Title: TRAES_3BF184200020CFD_c1, glutamate--tRNA ligase, Triticum aestivum

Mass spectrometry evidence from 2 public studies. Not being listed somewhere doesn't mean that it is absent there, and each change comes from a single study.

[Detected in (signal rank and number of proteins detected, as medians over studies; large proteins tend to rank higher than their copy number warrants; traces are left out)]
root: no. 1100 of 6100 (1 study)
leaf: no. 1400 of 4100 (1 study)

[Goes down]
drought (20% PEG-6000, 8 days) vs control, in leaves of hydroponically grown wheat seedlings (cultivar Leningradskaya 6): 1.3x (n=3)